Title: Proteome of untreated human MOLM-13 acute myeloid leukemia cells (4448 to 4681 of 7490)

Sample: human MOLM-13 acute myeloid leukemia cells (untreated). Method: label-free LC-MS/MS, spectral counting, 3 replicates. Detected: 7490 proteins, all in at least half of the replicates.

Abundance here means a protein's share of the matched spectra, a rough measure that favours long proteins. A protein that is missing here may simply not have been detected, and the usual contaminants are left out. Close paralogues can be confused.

TUT1 (Speckle targeted PIP5K1A-regulated poly(A) polymerase): 27 ppm; SLIT3 (Slit homolog 3 protein): 27 ppm; BRD9 (Bromodomain-containing protein 9): 27 ppm; RELCH (RAB11-binding protein RELCH): 27 ppm; FASTKD2 (FAST kinase domain-containing protein 2, mitochondrial): 27 ppm; INCENP (Inner centromere protein): 27 ppm; PTPN9 (Tyrosine-protein phosphatase non-receptor type 9): 27 ppm; FHOD3 (FH1/FH2 domain-containing protein 3): 27 ppm; LAMC3 (Laminin subunit gamma-3): 27 ppm; CLCN3 (H(+)/Cl(-) exchange transporter 3): 27 ppm; DEPDC1 (DEP domain-containing protein 1A): 27 ppm; MRM1 (rRNA methyltransferase 1, mitochondrial): 27 ppm; GARIN5B (Golgi-associated RAB2 interactor protein 5B): 27 ppm; ESRRA (Steroid hormone receptor ERR1): 27 ppm; PODXL2 (Podocalyxin-like protein 2): 27 ppm; PTPMT1 (Phosphatidylglycerophosphatase and protein-tyrosine phosphatase 1): 27 ppm; CEP170B (Centrosomal protein of 170 kDa protein B): 27 ppm; APOBEC3B (DNA dC->dU-editing enzyme APOBEC-3B): 27 ppm; CPAMD8 (C3 and PZP-like alpha-2-macroglobulin domain-containing protein 8): 27 ppm; RAP2C (Ras-related protein Rap-2c): 27 ppm; DNAH6 (Dynein axonemal heavy chain 6): 27 ppm; PPM1B (Protein phosphatase 1B): 27 ppm; CD81 (CD81 antigen): 27 ppm; HAUS1 (HAUS augmin-like complex subunit 1): 27 ppm; ENOSF1 (Mitochondrial enolase superfamily member 1): 27 ppm; ASIC4 (Acid-sensing ion channel 4): 27 ppm; PANK2 (Pantothenate kinase 2, mitochondrial): 27 ppm; HIVEP3 (Transcription factor HIVEP3): 27 ppm; TXNL4A (Thioredoxin-like protein 4A): 27 ppm.
PLVAP (Plasmalemma vesicle-associated protein): 27 ppm; PYROXD1 (Pyridine nucleotide-disulfide oxidoreductase domain-containing protein 1): 27 ppm; SIRT2 (NAD-dependent protein deacetylase sirtuin-2): 27 ppm; PRPF38B (Pre-mRNA-splicing factor 38B): 27 ppm; RNF2 (E3 ubiquitin-protein ligase RING2): 27 ppm; CPAP (Centrosomal P4.1-associated protein): 27 ppm; CAGE1 (Cancer-associated gene 1 protein): 27 ppm; ARHGEF12 (Rho guanine nucleotide exchange factor 12): 27 ppm; CC2D2A (Coiled-coil and C2 domain-containing protein 2A): 27 ppm; MEN1 (Menin): 27 ppm; AGTPBP1 (Cytosolic carboxypeptidase 1): 27 ppm; DEPDC5 (GATOR1 complex protein DEPDC5): 27 ppm; NT5C3A (Cytosolic 5'-nucleotidase 3A): 27 ppm; AP3S1 (AP-3 complex subunit sigma-1): 27 ppm; MFF (Mitochondrial fission factor): 27 ppm; GRIN2A (Glutamate receptor ionotropic, NMDA 2A): 27 ppm; FAM234A (Protein FAM234A): 27 ppm; SCLT1 (Sodium channel and clathrin linker 1): 27 ppm; FGD4 (FYVE, RhoGEF and PH domain-containing protein 4): 27 ppm; SLC9A1 (Sodium/hydrogen exchanger 1): 27 ppm; ASCC1 (Activating signal cointegrator 1 complex subunit 1): 27 ppm; TYROBP (TYRO protein tyrosine kinase-binding protein): 27 ppm; KIF14 (Kinesin-like protein KIF14): 27 ppm; SUMO4/SUMO2/SUMO3 (Small ubiquitin-related modifier 4): 27 ppm; MUC17 (Mucin-17): 27 ppm; SEMA6A (Semaphorin-6A): 27 ppm; EGR2 (E3 SUMO-protein ligase EGR2): 27 ppm; DSTYK (Dual serine/threonine and tyrosine protein kinase): 27 ppm; SETBP1 (SET-binding protein): 27 ppm.
AMPD2 (AMP deaminase 2): 27 ppm; TIMM9 (Mitochondrial import inner membrane translocase subunit Tim9): 27 ppm; TSEN2 (tRNA-splicing endonuclease subunit Sen2): 27 ppm; RNF39 (RING finger protein 39): 27 ppm; ATP10A (Phospholipid-transporting ATPase VA): 27 ppm; VPS26B (Vacuolar protein sorting-associated protein 26B): 27 ppm; RDH11 (Retinol dehydrogenase 11): 27 ppm; VAMP3 (Vesicle-associated membrane protein 3): 27 ppm; PPFIA3 (Liprin-alpha-3): 26 ppm; WDR19 (WD repeat-containing protein 19): 25 ppm; ADGRL1 (Adhesion G protein-coupled receptor L1): 25 ppm; ZNF644 (Zinc finger protein 644): 25 ppm; SDF4 (45 kDa calcium-binding protein): 25 ppm; BNC2 (Zinc finger protein basonuclin-2): 25 ppm; DPH2 (2-(3-amino-3-carboxypropyl)histidine synthase subunit 2): 25 ppm; SMPD1 (Sphingomyelin phosphodiesterase): 25 ppm; MAPKAPK3 (MAP kinase-activated protein kinase 3): 25 ppm; CEP295NL (CEP295 N-terminal-like protein): 25 ppm; KIF17 (Kinesin-like protein KIF17): 25 ppm; CACNA1B (Voltage-dependent N-type calcium channel subunit alpha-1B): 25 ppm; ZNRD2 (Protein ZNRD2): 25 ppm; ATF7 (Cyclic AMP-dependent transcription factor ATF-7): 25 ppm; SMYD5 (Protein-lysine N-trimethyltransferase SMYD5): 25 ppm; PDE2A (cGMP-dependent 3',5'-cyclic phosphodiesterase): 25 ppm; BRI3BP (BRI3-binding protein): 25 ppm; LAMC1 (Laminin subunit gamma-1): 25 ppm; ZNF624 (Zinc finger protein 624): 25 ppm; ZFP14 (Zinc finger protein 14 homolog): 25 ppm; BSN (Protein bassoon): 25 ppm.
TBX19 (T-box transcription factor TBX19): 25 ppm; FAM210B (Protein FAM210B, mitochondrial): 25 ppm; HAPSTR1 (HUWE1-associated protein modifying stress responses 1): 25 ppm; PLEKHO2 (Pleckstrin homology domain-containing family O member 2): 25 ppm; COLQ (Acetylcholinesterase collagenic tail peptide): 25 ppm; NRAP (Nebulin-related-anchoring protein): 25 ppm; PLEKHA5 (Pleckstrin homology domain-containing family A member 5): 25 ppm; C16orf54 (Transmembrane protein C16orf54): 25 ppm; RELA (Transcription factor p65): 25 ppm; GTF2H4 (General transcription factor IIH subunit 4): 25 ppm; ABCA2 (ATP-binding cassette sub-family A member 2): 25 ppm; TRMT11 (tRNA (guanine(10)-N(2))-methyltransferase TRMT11): 25 ppm; CDC20 (Cell division cycle protein 20 homolog): 24 ppm; BRPF3 (Bromodomain and PHD finger-containing protein 3): 24 ppm; COL4A6 (Collagen alpha-6(IV) chain): 24 ppm; PAPPA (Pappalysin-1): 24 ppm; CASP6 (Caspase-6): 24 ppm; ATP11C (Phospholipid-transporting ATPase IG): 24 ppm; UACA (Uveal autoantigen with coiled-coil domains and ankyrin repeats): 24 ppm; GNB4 (Guanine nucleotide-binding protein subunit beta-4): 24 ppm; TSSC4 (U5 small nuclear ribonucleoprotein TSSC4): 24 ppm; CILP2 (Cartilage intermediate layer protein 2): 24 ppm; DPP10 (Inactive dipeptidyl peptidase 10): 24 ppm; EIF1B (Eukaryotic translation initiation factor 1b): 24 ppm; ZNF776 (Zinc finger protein 776): 24 ppm; KCNH8 (Voltage-gated delayed rectifier potassium channel KCNH8): 24 ppm; PLA2R1 (Secretory phospholipase A2 receptor): 24 ppm; USP27X/USP22 (Ubiquitin carboxyl-terminal hydrolase 27): 24 ppm; CIZ1 (Cip1-interacting zinc finger protein): 24 ppm.
THG1L (Probable tRNA(His) guanylyltransferase): 24 ppm; TAF1A (TATA box-binding protein-associated factor RNA polymerase I subunit A): 24 ppm; INTS5 (Integrator complex subunit 5): 24 ppm; ORMDL3 (ORM1-like protein 3): 24 ppm; PASK (PAS domain-containing serine/threonine-protein kinase): 24 ppm; LIN7A/LIN7C/LIN7B (Protein lin-7 homolog A): 24 ppm; PRAM1 (PML-RARA-regulated adapter molecule 1): 24 ppm; MMP14 (Matrix metalloproteinase-14): 24 ppm; CXXC1 (CXXC-type zinc finger protein 1): 24 ppm; MROH2B (Maestro heat-like repeat-containing protein family member 2B): 24 ppm; TRIAP1 (TP53-regulated inhibitor of apoptosis 1): 24 ppm; WDFY3 (WD repeat and FYVE domain-containing protein 3): 24 ppm; PHKG2 (Phosphorylase b kinase gamma catalytic chain, liver/testis isoform): 24 ppm; PHC1 (Polyhomeotic-like protein 1): 24 ppm; ERGIC2 (Endoplasmic reticulum-Golgi intermediate compartment protein 2): 24 ppm; MIEN1 (Migration and invasion enhancer 1): 24 ppm; CUX2 (Homeobox protein cut-like 2): 24 ppm; HARS2 (Histidine--tRNA ligase, mitochondrial): 24 ppm; UST (Uronyl 2-sulfotransferase): 24 ppm; LETM2 (LETM1 domain-containing protein LETM2, mitochondrial): 24 ppm; HLA-F (HLA class I histocompatibility antigen, alpha chain F): 24 ppm; PATL2 (Protein PAT1 homolog 2): 24 ppm; KATNB1 (Katanin p80 WD40 repeat-containing subunit B1): 24 ppm; CFAP46 (Cilia- and flagella-associated protein 46): 24 ppm; MORC1 (MORC family CW-type zinc finger protein 1): 24 ppm; NPAS3 (Neuronal PAS domain-containing protein 3): 24 ppm; ZMYM5 (Zinc finger MYM-type protein 5): 24 ppm; EGR3 (Early growth response protein 3): 24 ppm; SNX18 (Sorting nexin-18): 24 ppm.
PMS1 (PMS1 protein homolog 1): 24 ppm; VWA5B1 (von Willebrand factor A domain-containing protein 5B1): 24 ppm; MYO15A (Unconventional myosin-XV): 24 ppm; EXOC6B (Exocyst complex component 6B): 24 ppm; TMEM165 (Putative divalent cation/proton antiporter TMEM165): 24 ppm; ELP5 (Elongator complex protein 5): 24 ppm; CIAO2A (Cytosolic iron-sulfur assembly component 2A): 24 ppm; SCN5A (Sodium channel protein type 5 subunit alpha): 24 ppm; RCOR3 (REST corepressor 3): 24 ppm; SLITRK5 (SLIT and NTRK-like protein 5): 24 ppm; MAN1A2 (Mannosyl-oligosaccharide 1,2-alpha-mannosidase IB): 24 ppm; AGPAT2 (1-acyl-sn-glycerol-3-phosphate acyltransferase beta): 24 ppm; CLCN7 (H(+)/Cl(-) exchange transporter 7): 24 ppm; ERGIC3 (Endoplasmic reticulum-Golgi intermediate compartment protein 3): 24 ppm; CCDC121 (Coiled-coil domain-containing protein 121): 24 ppm; MARK4 (MAP/microtubule affinity-regulating kinase 4): 24 ppm; SEC62 (Translocation protein SEC62): 24 ppm; FAAP100 (Fanconi anemia core complex-associated protein 100): 24 ppm; ARHGAP12 (Rho GTPase-activating protein 12): 24 ppm; COL6A2 (Collagen alpha-2(VI) chain): 24 ppm; TNFAIP3 (Tumor necrosis factor alpha-induced protein 3): 24 ppm; PDLIM2 (PDZ and LIM domain protein 2): 24 ppm; ADGRG4 (Adhesion G-protein coupled receptor G4): 24 ppm; VPS37B (Vacuolar protein sorting-associated protein 37B): 24 ppm; MAIP1 (m-AAA protease-interacting protein 1, mitochondrial): 24 ppm; DOT1L (Histone-lysine N-methyltransferase, H3 lysine-79 specific): 24 ppm; TIAM1 (Rho guanine nucleotide exchange factor TIAM1): 24 ppm; MORC2 (ATPase MORC2): 24 ppm; MXRA5 (Matrix-remodeling-associated protein 5): 24 ppm.
ALOX5AP (Arachidonate 5-lipoxygenase-activating protein): 24 ppm; HMG20B (SWI/SNF-related matrix-associated actin-dependent regulator of chromatin subfamily E member 1-related): 24 ppm; PKN2 (Serine/threonine-protein kinase N2): 24 ppm; APOBEC3C (DNA dC->dU-editing enzyme APOBEC-3C): 24 ppm; GLE1 (mRNA export factor GLE1): 24 ppm; UGT2A3 (UDP-glucuronosyltransferase 2A3): 24 ppm; DCAF8 (DDB1- and CUL4-associated factor 8): 24 ppm; SEC14L1 (SEC14-like protein 1): 24 ppm; CPNE2 (Copine-2): 24 ppm; KIF13A (Kinesin-like protein KIF13A): 24 ppm; PAPOLG (Poly(A) polymerase gamma): 24 ppm; ALPK3 (Alpha-protein kinase 3): 24 ppm; CNTLN (Centlein): 24 ppm; TTC38 (Tetratricopeptide repeat protein 38): 24 ppm; CENPB (Major centromere autoantigen B): 24 ppm; ZNF687 (Zinc finger protein 687): 24 ppm; NUDT2 (Bis(5'-nucleosyl)-tetraphosphatase [asymmetrical]): 24 ppm; EOMES (Eomesodermin homolog): 24 ppm; NKTR (NK-tumor recognition protein): 24 ppm; SUPT20H (Transcription factor SPT20 homolog): 24 ppm; ANKRD30B (Ankyrin repeat domain-containing protein 30B): 24 ppm; GPX4 (Phospholipid hydroperoxide glutathione peroxidase GPX4): 24 ppm; OXSM (3-oxoacyl-[acyl-carrier-protein] synthase, mitochondrial): 24 ppm; TRMT9B (Probable tRNA methyltransferase 9B): 24 ppm; LCOR (Ligand-dependent corepressor): 24 ppm; DHX34 (Probable ATP-dependent RNA helicase DHX34): 24 ppm; ALG1 (Chitobiosyldiphosphodolichol beta-mannosyltransferase): 24 ppm; ABCA7 (Phospholipid-transporting ATPase ABCA7): 24 ppm; MAP6 (Microtubule-associated protein 6): 24 ppm.
RNASEH1 (Ribonuclease H1): 24 ppm; ZNF384 (Zinc finger protein 384): 24 ppm; TFAP4 (Transcription factor AP-4): 24 ppm; MED14 (Mediator of RNA polymerase II transcription subunit 14): 24 ppm; GGT6 (Glutathione hydrolase 6): 24 ppm; CHCHD1 (Small ribosomal subunit protein mS37): 24 ppm; TTC5 (Tetratricopeptide repeat protein 5): 24 ppm; NEPRO (Nucleolus and neural progenitor protein): 24 ppm; FMR1 (Fragile X messenger ribonucleoprotein 1): 24 ppm; CROCC (Rootletin): 24 ppm; HSPA13 (Heat shock 70 kDa protein 13): 24 ppm; MRPL18 (Large ribosomal subunit protein uL18m): 24 ppm; FRAS1 (Extracellular matrix organizing protein FRAS1): 24 ppm; ATP2C1 (Calcium-transporting ATPase type 2C member 1): 24 ppm; STAG3 (Cohesin subunit SA-3): 24 ppm; PINX1 (PIN2/TERF1-interacting telomerase inhibitor 1): 24 ppm; SKOR1 (SKI family transcriptional corepressor 1): 24 ppm; WHRN (Whirlin): 24 ppm; TRIM13 (E3 ubiquitin-protein ligase TRIM13): 24 ppm; JCAD (Junctional cadherin 5-associated protein): 24 ppm; ECM1 (Extracellular matrix protein 1): 24 ppm; NKIRAS2 (NF-kappa-B inhibitor-interacting Ras-like protein 2): 24 ppm; TEFM (Transcription elongation factor, mitochondrial): 24 ppm; NRXN2 (Neurexin-2-beta): 24 ppm; UQCR10 (Cytochrome b-c1 complex subunit 9): 24 ppm; OBI1 (ORC ubiquitin ligase 1): 24 ppm; PHACTR2 (Phosphatase and actin regulator 2): 24 ppm; FILIP1 (Filamin-A-interacting protein 1): 24 ppm; SPEG (Striated muscle preferentially expressed protein kinase): 24 ppm.
WRAP53 (Telomerase Cajal body protein 1): 24 ppm; RHEB (GTP-binding protein Rheb): 24 ppm.